## Protein phosphatase 6 regulatory subunit 2 (PPP6R2), Gallus gallus [A0A1D5P3R3]

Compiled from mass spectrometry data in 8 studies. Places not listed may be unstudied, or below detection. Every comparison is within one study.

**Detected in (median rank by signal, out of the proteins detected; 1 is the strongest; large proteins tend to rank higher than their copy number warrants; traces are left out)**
bursa of Fabricius (Gallus gallus with Reticuloendotheliosis virus) [rank 650 of 5600 (1 study)]
DT40 cells [rank 1200 of 5100 (2 studies)]
chondrogenic micromass culture [rank 2600 of 5900 (1 study)]
liver [rank 2500 of 5300 (1 study)]
brain [rank 2900 of 6300 (1 study)]
midbrain [rank 3500 of 5800 (1 study)]

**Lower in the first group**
day 6 vs day 1 of chondrogenic culture [chondrogenic micromass cultures from chicken embryonic limb bud chondroprogenitor cells]: 1.8× (n=3)

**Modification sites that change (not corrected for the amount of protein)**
S297 phosphorylation (A0A1D5P3R3): 4 h incubation at 37.8 °C vs diapause [chicken embryos (blastoderm)]: 1.6× lower (n=3)